Zymomonas mobilis aroK Shikimate kinase [Q5NPY7]

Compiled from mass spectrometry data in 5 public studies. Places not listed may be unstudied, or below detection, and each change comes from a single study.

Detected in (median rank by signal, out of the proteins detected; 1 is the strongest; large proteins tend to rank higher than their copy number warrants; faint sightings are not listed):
* cultured cells | #950 of 1500 (5 studies, 670 to 1100)

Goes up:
* extracellular fraction (culture supernatant) of Zymomonas mobilis ZM4 expressing Caulobacter crescentus glycosyl hydrolase GH3; sucrose-adapted growth vs glucose growth: 4.3-fold (n=3)

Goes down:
* cell pellets of Zymomonas mobilis ZM4 expressing Caulobacter crescentus glycosyl hydrolase GH3; cellobiose-adapted growth vs glucose growth: 2.4-fold (n=3)
* cell pellets of Zymomonas mobilis ZM4 expressing Caulobacter crescentus glycosyl hydrolase GH3; sucrose-adapted growth vs glucose growth: 1.6-fold (n=3)